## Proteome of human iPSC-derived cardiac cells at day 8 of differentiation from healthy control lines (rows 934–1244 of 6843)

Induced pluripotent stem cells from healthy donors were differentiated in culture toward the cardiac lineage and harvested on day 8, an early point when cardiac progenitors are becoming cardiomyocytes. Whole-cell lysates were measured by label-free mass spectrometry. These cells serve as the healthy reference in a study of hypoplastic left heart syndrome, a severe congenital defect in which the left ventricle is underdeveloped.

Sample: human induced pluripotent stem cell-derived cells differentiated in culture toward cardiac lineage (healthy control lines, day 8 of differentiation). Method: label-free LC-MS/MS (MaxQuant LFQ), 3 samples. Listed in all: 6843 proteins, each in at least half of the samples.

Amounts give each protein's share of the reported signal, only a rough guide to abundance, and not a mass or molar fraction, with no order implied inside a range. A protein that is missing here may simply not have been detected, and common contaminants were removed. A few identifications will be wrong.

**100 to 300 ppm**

| gene | description |
| --- | --- |
| ACADM | Medium-chain specific acyl-CoA dehydrogenase, mitochondrial |
| ACOT7 | Cytosolic acyl coenzyme A thioester hydrolase |
| ADD1 | Alpha-adducin |
| ADNP | Activity-dependent neuroprotector homeobox protein |
| AFDN | Afadin |
| AGK | Acylglycerol kinase, mitochondrial |
| AGL | Glycogen debranching enzyme |
| AGPS | Alkyldihydroxyacetonephosphate synthase, peroxisomal |
| AGRN | Agrin |
| AIMP1 | Aminoacyl tRNA synthase complex-interacting multifunctional protein 1 |
| AIMP2 | Aminoacyl tRNA synthase complex-interacting multifunctional protein 2 |
| AK2 | Adenylate kinase 2, mitochondrial |
| AKR1A1 | Aldo-keto reductase family 1 member A1 |
| ALDH4A1 | Delta-1-pyrroline-5-carboxylate dehydrogenase, mitochondrial |
| ALDH9A1 | 4-trimethylaminobutyraldehyde dehydrogenase |
| ALYREF | THO complex subunit 4 |
| ANK3 | Ankyrin-3 |
| ANP32B | Acidic leucine-rich nuclear phosphoprotein 32 family member B |
| AP2M1 | AP-2 complex subunit mu |
| AP3B1 | AP-3 complex subunit beta-1 |
| APRT | Adenine phosphoribosyltransferase |
| ARCN1 | Coatomer subunit delta |
| ARGLU1 | Arginine and glutamate-rich protein 1 |
| ARHGDIA | Rho GDP-dissociation inhibitor 1 |
| ARL3 | ADP-ribosylation factor-like protein 3 |
| ARPC3 | Actin-related protein 2/3 complex subunit 3 |
| ASMTL | Probable bifunctional dTTP/UTP pyrophosphatase/methyltransferase protein |
| ASNS | Asparagine synthetase [glutamine-hydrolyzing] |
| ATP1B1 | Sodium/potassium-transporting ATPase subunit beta-1 |
| ATP2B4 | Plasma membrane calcium-transporting ATPase 4 |
| ATP5ME | ATP synthase F(0) complex subunit e, mitochondrial |
| ATP6V1A | V-type proton ATPase catalytic subunit A |
| BCAP29 | B-cell receptor-associated protein 29 |
| BCAT1 | Branched-chain-amino-acid aminotransferase, cytosolic |
| CAPRIN1 | Caprin-1 |
| CARHSP1 | Calcium-regulated heat-stable protein 1 |
| CARS1 | Cysteine--tRNA ligase, cytoplasmic |
| CBX1 | Chromobox protein homolog 1 |
| CD99 | CD99 antigen |
| CDK6 | Cyclin-dependent kinase 6 |
| CEBPZ | CCAAT/enhancer-binding protein zeta |
| CENPV | Centromere protein V |
| CHAMP1 | Chromosome alignment-maintaining phosphoprotein 1 |
| CIRBP | Cold-inducible RNA-binding protein |
| CISD1 | CDGSH iron-sulfur domain-containing protein 1 |
| CISD2 | CDGSH iron-sulfur domain-containing protein 2 |
| CNN2 | Calponin-2 |
| CNOT1 | CCR4-NOT transcription complex subunit 1 |
| CNP | 2',3'-cyclic-nucleotide 3'-phosphodiesterase |
| CNPY2 | Protein canopy homolog 2 |
| COLGALT1 | Procollagen galactosyltransferase 1 |
| COPS2 | COP9 signalosome complex subunit 2 |
| COX6C | Cytochrome c oxidase subunit 6C |
| COX7A2 | Cytochrome c oxidase subunit 7A2, mitochondrial |
| CPNE3 | Copine-3 |
| CPT2 | Carnitine O-palmitoyltransferase 2, mitochondrial |
| CRABP2 | Cellular retinoic acid-binding protein 2 |
| CRYAB | Alpha-crystallin B chain |
| CSNK2A1/CSNK2A3 | Casein kinase II subunit alpha |
| CSRP1 | Cysteine and glycine-rich protein 1 |
| CSRP2 | Cysteine and glycine-rich protein 2 |
| CSTB | Cystatin-B |
| CTBP1 | C-terminal-binding protein 1 |
| CTTN | Src substrate cortactin |
| CYCS | Cytochrome c |
| CYFIP1 | Cytoplasmic FMR1-interacting protein 1 |
| CYP51A1 | Lanosterol 14-alpha demethylase |
| DAD1 | Dolichyl-diphosphooligosaccharide--protein glycosyltransferase subunit DAD1 |
| DCTN2 | Dynactin subunit 2 |
| DDAH2 | Putative hydrolase DDAH2 |
| DDX19A | ATP-dependent RNA helicase DDX19A |
| DDX27 | Probable ATP-dependent RNA helicase DDX27 |
| DDX50 | ATP-dependent RNA helicase DDX50 |
| DIS3 | Exosome complex exonuclease RRP44 |
| DNAJB1 | DnaJ homolog subfamily B member 1 |
| DNAJB11 | DnaJ homolog subfamily B member 11 |
| DNMT3A | DNA (cytosine-5)-methyltransferase 3A |
| DPYSL5 | Dihydropyrimidinase-related protein 5 |
| DSG2 | Desmoglein-2 |
| EBNA1BP2 | Probable rRNA-processing protein EBP2 |
| EDC4 | Enhancer of mRNA-decapping protein 4 |
| EEF1A2 | Elongation factor 1-alpha 2 |
| EEF1E1 | Eukaryotic translation elongation factor 1 epsilon-1 |
| EHD1 | EH domain-containing protein 1 |
| EIF1AX | Eukaryotic translation initiation factor 1A, X-chromosomal |
| EIF3D | Eukaryotic translation initiation factor 3 subunit D |
| EIF3H | Eukaryotic translation initiation factor 3 subunit H |
| EIF4A2 | Eukaryotic initiation factor 4A-II |
| EIF4E | Eukaryotic translation initiation factor 4E |
| EIF5 | Eukaryotic translation initiation factor 5 |
| ELOC | Elongin-C |
| EMC1 | ER membrane protein complex subunit 1 |
| EMILIN2 | EMILIN-2 |
| EML4 | Echinoderm microtubule-associated protein-like 4 |
| ENO3 | Beta-enolase |
| EPB41L5 | Band 4.1-like protein 5 |
| EPHX1 | Epoxide hydrolase 1 |
| EPPK1 | Epiplakin |
| EWSR1 | RNA-binding protein EWS |
| EXOSC10 | Exosome complex component 10 |
| FAM162A | Protein FAM162A |
| FAM98B | Protein FAM98B |
| FARSA | Phenylalanine--tRNA ligase alpha subunit |
| FBLL1 | RNA 2'-O-methyltransferase FBLL1 |
| FDFT1 | Squalene synthase |
| FDPS | Farnesyl pyrophosphate synthase |
| FKBP8 | Peptidyl-prolyl cis-trans isomerase FKBP8 |
| FTSJ3 | pre-rRNA 2'-O-ribose RNA methyltransferase FTSJ3 |
| GAR1 | H/ACA ribonucleoprotein complex subunit 1 |
| GBF1 | Golgi-specific brefeldin A-resistance guanine nucleotide exchange factor 1 |
| GGH | Gamma-glutamyl hydrolase |
| GLO1 | Lactoylglutathione lyase |
| GLS | Glutaminase kidney isoform, mitochondrial |
| GNB2 | Guanine nucleotide-binding protein G(I)/G(S)/G(T) subunit beta-2 |
| GOT1 | Aspartate aminotransferase, cytoplasmic |
| GPC3 | Glypican-3 |
| GPC4 | Glypican-4 |
| GRHPR | Glyoxylate reductase/hydroxypyruvate reductase |
| GTF3C1 | General transcription factor 3C polypeptide 1 |
| GTPBP1 | GTP-binding protein 1 |
| H1-3 | Histone H1.3 |
| HCFC1 | Host cell factor 1 |
| HDGFL2 | Hepatoma-derived growth factor-related protein 2 |
| HDHD5 | Haloacid dehalogenase-like hydrolase domain-containing 5 |
| HIBCH | 3-hydroxyisobutyryl-CoA hydrolase, mitochondrial |
| HINT1 | Adenosine 5'-monophosphoramidase HINT1 |
| HMGA2 | High mobility group protein HMGI-C |
| HMGN1 | Non-histone chromosomal protein HMG-14 |
| HSDL2 | Hydroxysteroid dehydrogenase-like protein 2 |
| IFITM3 | Interferon-induced transmembrane protein 3 |
| IPO9 | Importin-9 |
| IVD | Isovaleryl-CoA dehydrogenase, mitochondrial |
| KDM3B | Lysine-specific demethylase 3B |
| KLC1 | Kinesin light chain 1 |
| KPNA1 | Importin subunit alpha-5 |
| LPP | Lipoma-preferred partner |
| LRPAP1 | Alpha-2-macroglobulin receptor-associated protein |
| LRRC40 | Leucine-rich repeat-containing protein 40 |
| LSS | Lanosterol synthase |
| LTA4H | Leukotriene A-4 hydrolase |
| LUC7L3 | Luc7-like protein 3 |
| MANF | Mesencephalic astrocyte-derived neurotrophic factor |
| MAPK1 | Mitogen-activated protein kinase 1 |
| MARCKSL1 | MARCKS-related protein |
| ME2 | NAD-dependent malic enzyme, mitochondrial |
| MGST3 | Glutathione S-transferase 3, mitochondrial |
| MMS19 | MMS19 nucleotide excision repair protein homolog |
| MRE11 | Double-strand break repair protein MRE11 |
| MRPS22 | Small ribosomal subunit protein mS22 |
| MTCH2 | Mitochondrial carrier homolog 2 |
| MTHFD1L | Monofunctional C1-tetrahydrofolate synthase, mitochondrial |
| MYEF2 | Myelin expression factor 2 |
| MYG1 | MYG1 exonuclease |
| MYH4 | Myosin-4 |
| MYO18A | Unconventional myosin-XVIIIa |
| MYO6 | Unconventional myosin-VI |
| MYO9B | Unconventional myosin-IXb |
| NAMPT | Nicotinamide phosphoribosyltransferase |
| NANS | N-acetylneuraminate-9-phosphate synthase |
| NCAPD2 | Condensin complex subunit 1 |
| NCKAP1 | Nck-associated protein 1 |
| NCLN | BOS complex subunit NCLN |
| NDUFA5 | NADH dehydrogenase [ubiquinone] 1 alpha subcomplex subunit 5 |
| NDUFA9 | NADH dehydrogenase [ubiquinone] 1 alpha subcomplex subunit 9, mitochondrial |
| NDUFS2 | NADH dehydrogenase [ubiquinone] iron-sulfur protein 2, mitochondrial |
| NDUFV1 | NADH dehydrogenase [ubiquinone] flavoprotein 1, mitochondrial |
| NHERF1 | Na(+)/H(+) exchange regulatory cofactor NHE-RF1 |
| NLN | Neurolysin, mitochondrial |
| NOP2 | 28S rRNA (cytosine(4447)-C(5))-methyltransferase |
| NSUN2 | RNA cytosine C(5)-methyltransferase NSUN2 |
| NUP214 | Nuclear pore complex protein Nup214 |
| NUP54 | Nucleoporin p54 |
| NUP62 | Nuclear pore glycoprotein p62 |
| NUTF2 | Nuclear transport factor 2 |
| NXN | Nucleoredoxin |
| OPA1 | Dynamin-like GTPase OPA1, mitochondrial |
| OXCT1 | Succinyl-CoA:3-ketoacid coenzyme A transferase 1, mitochondrial |
| OXSR1 | Serine/threonine-protein kinase OSR1 |
| PABPN1 | Polyadenylate-binding protein 2 |
| PAFAH1B2 | Platelet-activating factor acetylhydrolase IB subunit alpha2 |
| PAK2 | Serine/threonine-protein kinase PAK 2 |
| PAPSS1 | Bifunctional 3'-phosphoadenosine 5'-phosphosulfate synthase 1 |
| PBRM1 | Protein polybromo-1 |
| PCCB | Propionyl-CoA carboxylase beta chain, mitochondrial |
| PCYOX1 | Prenylcysteine oxidase 1 |
| PDHX | Pyruvate dehydrogenase protein X component, mitochondrial |
| PDS5A | Sister chromatid cohesion protein PDS5 homolog A |
| PES1 | Pescadillo homolog |
| PFN2 | Profilin-2 |
| PGAM5 | Serine/threonine-protein phosphatase PGAM5, mitochondrial |
| PGRMC2 | Membrane-associated progesterone receptor component 2 |
| PITPNB | Phosphatidylinositol transfer protein beta isoform |
| PLIN3 | Perilipin-3 |
| PLOD1 | Procollagen-lysine,2-oxoglutarate 5-dioxygenase 1 |
| PLOD2 | Procollagen-lysine,2-oxoglutarate 5-dioxygenase 2 |
| PLOD3 | Multifunctional procollagen lysine hydroxylase and glycosyltransferase LH3 |
| PNPT1 | Polyribonucleotide nucleotidyltransferase 1, mitochondrial |
| POLD1 | DNA polymerase delta catalytic subunit |
| POLR2A | DNA-directed RNA polymerase II subunit RPB1 |
| POR | NADPH--cytochrome P450 reductase |
| PPA2 | Inorganic pyrophosphatase 2, mitochondrial |
| PPID | Peptidyl-prolyl cis-trans isomerase D |
| PPM1G | Protein phosphatase 1G |
| PPP1CB | Serine/threonine-protein phosphatase PP1-beta catalytic subunit |
| PPP5C | Serine/threonine-protein phosphatase 5 |
| PREP | Prolyl endopeptidase |
| PRKRA | Interferon-inducible double-stranded RNA-dependent protein kinase activator A |
| PRMT5 | Protein arginine N-methyltransferase 5 |
| PRPF31 | U4/U6 small nuclear ribonucleoprotein Prp31 |
| PRPS1 | Ribose-phosphate pyrophosphokinase 1 |
| PRSS23 | Serine protease 23 |
| PRXL2A | Peroxiredoxin-like 2A |
| PSMB1 | Proteasome subunit beta type-1 |
| PSMB5 | Proteasome subunit beta type-5 |
| PSMB6 | Proteasome subunit beta type-6 |
| PSMB7 | Proteasome subunit beta type-7 |
| PSMD10 | 26S proteasome non-ATPase regulatory subunit 10 |
| PSMD4 | 26S proteasome non-ATPase regulatory subunit 4 |
| PSMD5 | 26S proteasome non-ATPase regulatory subunit 5 |
| PSME1 | Proteasome activator complex subunit 1 |
| PTBP2 | Polypyrimidine tract-binding protein 2 |
| PTCD1 | Pentatricopeptide repeat-containing protein 1, mitochondrial |
| PTCD3 | Small ribosomal subunit protein mS39 |
| PTMS | Parathymosin |
| PTPN1 | Tyrosine-protein phosphatase non-receptor type 1 |
| PUM3 | Pumilio homolog 3 |
| PXDN | Peroxidasin homolog |
| RAB4A | Ras-related protein Rab-4A |
| RAB5C | Ras-related protein Rab-5C |
| RAD23B | UV excision repair protein RAD23 homolog B |
| RALA | Ras-related protein Ral-A |
| RBM8A | RNA-binding protein 8A |
| RBP1 | Retinol-binding protein 1 |
| RCC1 | Regulator of chromosome condensation |
| RECQL | ATP-dependent DNA helicase Q1 |
| RFC4 | Replication factor C subunit 4 |
| RFC5 | Replication factor C subunit 5 |
| RPA2 | Replication protein A 32 kDa subunit |
| RPF2 | Ribosome production factor 2 homolog |
| RPL36AL | Ribosomal protein eL42-like |
| RPS21 | Small ribosomal subunit protein eS21 |
| RPS28 | Small ribosomal subunit protein eS28 |
| RRP1B | Ribosomal RNA processing protein 1 homolog B |
| RTTN | Rotatin |
| SART3 | Spliceosome associated factor 3, U4/U6 recycling protein |
| SCP2 | Sterol carrier protein 2 |
| SEC11A | Signal peptidase complex catalytic subunit SEC11A |
| SEC13 | Protein SEC13 homolog |
| SEC63 | Translocation protein SEC63 homolog |
| SH3GLB1 | Endophilin-B1 |
| SLC8A1 | Sodium/calcium exchanger 1 |
| SLTM | SAFB-like transcription modulator |
| SMC2 | Structural maintenance of chromosomes protein 2 |
| SMS | Spermine synthase |
| SMU1 | WD40 repeat-containing protein SMU1 |
| SNRNP40 | U5 small nuclear ribonucleoprotein 40 kDa protein |
| SNRPA | U1 small nuclear ribonucleoprotein A |
| SNRPB/SNRPN | Small nuclear ribonucleoprotein-associated proteins B and B' |
| SNRPB2 | U2 small nuclear ribonucleoprotein B'' |
| SNX2 | Sorting nexin-2 |
| SOD2 | Superoxide dismutase [Mn], mitochondrial |
| SPTLC1 | Serine palmitoyltransferase 1 |
| SRP54 | Signal recognition particle subunit SRP54 |
| SRP72 | Signal recognition particle subunit SRP72 |
| SRSF11 | Serine/arginine-rich splicing factor 11 |
| SSR1 | Translocon-associated protein subunit alpha |
| STAT1 | Signal transducer and activator of transcription 1-alpha/beta |
| STK26 | Serine/threonine-protein kinase 26 |
| SUCLG2 | Succinate--CoA ligase [GDP-forming] subunit beta, mitochondrial |
| SUGP2 | SURP and G-patch domain-containing protein 2 |
| SUGT1 | Protein SGT1 homolog |
| SUMO1 | Small ubiquitin-related modifier 1 |
| SYMPK | Symplekin |
| SYNE2 | Nesprin-2 |
| TAGLN2 | Transgelin-2 |
| TGM2 | Protein-glutamine gamma-glutamyltransferase 2 |
| THOC2 | THO complex subunit 2 |
| TLN2 | Talin-2 |
| TMED7/TICAM2 | Transmembrane emp24 domain-containing protein 7 |
| TMOD1 | Tropomodulin-1 |
| TNPO3 | Transportin-3 |
| TOMM34 | Mitochondrial import receptor subunit TOM34 |
| TP53I11 | Tumor protein p53-inducible protein 11 |
| TPD52L2 | Tumor protein D54 |
| TPP2 | Tripeptidyl-peptidase 2 |
| TRIM71 | E3 ubiquitin-protein ligase TRIM71 |
| TSN | Translin |
| TST | Thiosulfate sulfurtransferase |
| TTLL12 | Tubulin--tyrosine ligase-like protein 12 |
| TUBA1A | Tubulin alpha-1A chain |
| TXNDC12 | Thioredoxin domain-containing protein 12 |
| U2SURP | U2 snRNP-associated SURP motif-containing protein |
| UBA6 | Ubiquitin-like modifier-activating enzyme 6 |
| UBE2L3 | Ubiquitin-conjugating enzyme E2 L3 |
| UFL1 | E3 UFM1-protein ligase 1 |
| UMPS | Uridine 5'-monophosphate synthase |
| UQCRB | Cytochrome b-c1 complex subunit 7 |
| UQCRQ | Cytochrome b-c1 complex subunit 8 |
| USO1 | General vesicular transport factor p115 |
| USP10 | Ubiquitin carboxyl-terminal hydrolase 10 |
| USP39 | Ubiquitin carboxyl-terminal hydrolase 39 |
| UTP20 | Small subunit processome component 20 homolog |
| VRK1 | Serine/threonine-protein kinase VRK1 |
| WDR11 | WD repeat-containing protein 11 |
| WDR18 | WD repeat-containing protein 18 |
| WDR36 | WD repeat-containing protein 36 |
| XPO7 | Exportin-7 |
| XRN2 | 5'-3' exoribonuclease 2 |
| ZFR | Zinc finger RNA-binding protein |
| ZNF326 | DBIRD complex subunit ZNF326 |
| ZNF638 | Zinc finger protein 638 |